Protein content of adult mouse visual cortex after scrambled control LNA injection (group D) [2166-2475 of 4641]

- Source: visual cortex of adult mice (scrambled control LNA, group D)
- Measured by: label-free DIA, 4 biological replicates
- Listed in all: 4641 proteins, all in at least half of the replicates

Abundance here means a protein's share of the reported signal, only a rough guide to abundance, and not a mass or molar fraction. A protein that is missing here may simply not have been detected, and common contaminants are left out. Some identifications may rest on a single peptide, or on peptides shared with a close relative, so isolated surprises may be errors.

gene	amount (ppm)	detected in
Adgrl3	52	4/4
Acad8	52	4/4
Fundc2	51	4/4
Padi2	51	4/4
Cdc42bpa	51	4/4
Nedd4l	51	4/4
Hgs	51	4/4
Ephx2	51	4/4
F8a1	51	4/4
Acadvl	51	4/4
Frrs1l	51	4/4
Psd	51	4/4
Sf3b3	51	4/4
Tmem160	51	4/4
Trappc4	51	4/4
Cmtm4	51	4/4
Cbx1	51	4/4
Synj2bp	51	4/4
Eif3d	51	4/4
Birc6	51	4/4
Cdc42bpb	51	4/4
Mrpl40	51	4/4
Eea1	51	4/4
Txndc5	51	4/4
Txnrd2	50	4/4
Cyb5r1	50	4/4
Gorasp2	50	4/4
Agpat1	50	4/4
Timm29	50	4/4
Elac2	50	4/4
Psmd5	50	4/4
Tfrc	50	4/4
Rab12	50	4/4
Pde4d	50	4/4
Nmt1	50	4/4
Fahd1	50	4/4
Carmil2	50	4/4
Emd	50	4/4
Prodh	50	4/4
Ramac	50	3/4
Ppil1	50	4/4
Atp6ap1	50	4/4
Coa6	50	4/4
Lamp2	50	4/4
Braf	50	4/4
Nln	50	4/4
Ethe1	50	4/4
Trim9	50	4/4
Rbm39	49	4/4
Gbe1	49	4/4
Cacnb4	49	4/4
Bzw1	49	4/4
Polr2e	49	4/4
Cchcr1	49	4/4
Glg1	49	4/4
Thnsl1	49	4/4
RO60	49	4/4
Mccc2	49	4/4
Pgm3	49	4/4
Gpt	49	4/4
Pitpnb	49	4/4
Ppp2r5a	49	4/4
Golga2	49	4/4
Snrpd1	49	4/4
Usp11	49	4/4
Lsm4	49	4/4
Bax	49	4/4
Ggct	49	4/4
Tnpo2	49	4/4
Cd82	49	4/4
Wdr77	49	4/4
Cacng2	49	4/4
Nampt	49	4/4
Arhgap32	49	4/4
Eif3j1/Eif3j2	49	4/4
Nudcd3	49	4/4
Timm8b	49	4/4
Bcs1l	49	4/4
Asap2	49	4/4
Lsm2	48	4/4
C2cd4c	48	4/4
Clstn1	48	4/4
Cep170b	48	4/4
Bola1	48	4/4
Taok1	48	4/4
Bcas3	48	4/4
Magoh/Magohb	48	4/4
Slc7a11	48	4/4
Fkbp8	48	4/4
Rab22a	48	4/4
Fam177a1	48	4/4
Czib	48	4/4
Tomm40l	48	4/4
Lztfl1	48	4/4
Anxa2	48	4/4
Faf2	48	4/4
Nit2	48	4/4
Chordc1	48	4/4
Camkk2	48	4/4
Adprs	48	4/4
Lsm1	48	4/4
Hapln4	48	4/4
Mien1	48	4/4
Bcl2l13	48	4/4
Rac3	48	4/4
Eif3k	48	4/4
Gnai3	47	4/4
Zyx	47	4/4
Ociad1	47	4/4
Camsap2	47	4/4
Cpne1	47	4/4
Desi1	47	4/4
Tjp1	47	4/4
Afdn	47	4/4
Arfgap2	47	4/4
Aldh18a1	47	4/4
Srrm2	47	4/4
Abcb7	47	4/4
Xpo7	47	4/4
Relch	47	4/4
Flii	47	4/4
P01864	47	4/4
Myo6	47	4/4
Nagk	47	4/4
Fxr2	47	4/4
Exoc7	47	4/4
Kiaa1549	47	4/4
Tnrc18	47	4/4
Scoc	47	4/4
Elavl3	46	4/4
Gstk1	46	4/4
Tanc2	46	4/4
Impdh2	46	4/4
Prrc2c	46	4/4
Arf3	46	4/4
Ano1	46	4/4
Cdv3	46	4/4
Shisa4	46	4/4
Pik3r4	46	4/4
Erc1	46	4/4
Fbl	46	4/4
Tnfaip8	46	4/4
Vbp1	46	4/4
Rragc	46	4/4
Ddx46	46	4/4
Llgl1	46	4/4
Phospho1	46	4/4
Chchd4	46	4/4
Snd1	46	4/4
Sntb2	45	4/4
Cnr1	45	4/4
Zc3h4	45	4/4
Raly	45	4/4
Hnrnpll	45	4/4
Hmox2	45	4/4
Lamtor3	45	4/4
Pafah1b3	45	4/4
Sbds	45	4/4
Dctn6	45	4/4
Larp1	45	4/4
Atpaf1	45	4/4
Rdh14	45	4/4
Pithd1	45	4/4
Arhgef9	45	4/4
Fbxo22	45	4/4
Trappc1	45	4/4
Tango2	45	4/4
Hsd11b1	45	4/4
Znf207	45	4/4
Kcnj3	45	4/4
Mapk9	45	4/4
Comt	45	4/4
Gnpda2	45	4/4
Tfam	45	4/4
Dctn5	45	4/4
Srpk2	45	4/4
Cep170	45	4/4
Tra2b	45	4/4
Vta1	45	4/4
Slc4a1	45	4/4
Sms	45	4/4
Carhsp1	44	4/4
Fsd1	44	4/4
Ube2i	44	4/4
Gfm1	44	4/4
Capns1	44	4/4
Tiprl	44	4/4
Snrpa	44	4/4
Exoc8	44	4/4
Bag5	44	4/4
Svip	44	4/4
Prepl	44	4/4
Exoc2	44	4/4
Bloc1s1	44	3/4
Dnaja4	44	4/4
Rundc3a	44	4/4
Slc16a1	44	4/4
Sparcl1	44	4/4
Tmco1	44	4/4
Hebp1	44	4/4
Isca1	44	4/4
Cavin1	44	4/4
Dhrs7b	44	4/4
Pten	44	4/4
Abcf2	44	4/4
Lactb2	44	4/4
Pfas	44	4/4
Mettl26	44	4/4
Ccs	43	3/4
Scamp3	43	4/4
Wdr54	43	4/4
Jchain	43	4/4
Nsdhl	43	4/4
Eps8l2	43	4/4
Ncoa5	43	4/4
Serpini1	43	4/4
Specc1	43	4/4
Rgs7bp	43	4/4
Galk1	43	4/4
Guk1	43	4/4
Btf3	43	4/4
Suclg2	43	4/4
Mblac2	43	4/4
Ttr	43	4/4
Rmnd1	43	4/4
Pabpn1	43	4/4
Ddx19a	43	4/4
Cnpy3	43	4/4
Snph	43	4/4
Ntmt1	43	4/4
Luc7l	43	4/4
Arc	43	4/4
Gga1	42	4/4
Gtf2i	42	4/4
Uap1l1	42	4/4
Nlgn2	42	4/4
Dazap1	42	4/4
Slc39a10	42	4/4
Lclat1	42	4/4
Col1a1	42	4/4
Vps13a	42	4/4
Slc44a2	42	4/4
Rftn2	42	4/4
Pmpca	42	4/4
Pdpr	42	4/4
Cdk11b	42	4/4
Nudt2	42	4/4
Ube4a	42	4/4
Mydgf	42	4/4
Shisa7	42	4/4
Adcy9	42	4/4
Tm9sf2	42	4/4
Micos10	42	4/4
Lman2	42	4/4
Rab39b	42	4/4
Sar1a	42	4/4
Fam120c	42	4/4
Wdr44	42	4/4
Fdx2	42	4/4
Slc27a1	42	4/4
Tpr	42	4/4
Tusc2	42	4/4
Arhgap44	42	4/4
Pigk	42	4/4
Usp15	42	4/4
Hint3	42	4/4
Ces1c	42	4/4
Pak3	41	4/4
Clptm1	41	4/4
Gnal	41	4/4
Vps50	41	4/4
Rabggtb	41	4/4
Uchl5	41	4/4
Wipi2	41	4/4
Ggps1	41	4/4
Snrnp200	41	4/4
Slc6a7	41	4/4
Chmp3	41	4/4
M6pr	41	4/4
Katnb1	41	4/4
Vps4b	41	4/4
Timm10b	41	4/4
Tra2a	41	4/4
Chchd2	41	4/4
Fnbp1	41	4/4
Vtn	41	3/4
Ttll12	41	4/4
Arsa	41	4/4
Maip1	41	4/4
Oxsr1	41	4/4
Ptprs	41	4/4
Fam171b	41	4/4
Camk2n1	41	4/4
Prps2	41	4/4
Ptdss1	41	4/4
Rbm3	41	4/4
Eif6	41	4/4
Acsl3	40	4/4
Mtmr2	40	4/4
Sec13	40	4/4
Ppif	40	4/4
Slc13a5	40	4/4
Lrsam1	40	4/4
Adam11	40	4/4
Eif2s3x	40	4/4
Srp9	40	4/4
Marcksl1	40	4/4
Ccny	40	4/4
Stim1	40	4/4
Aip	40	4/4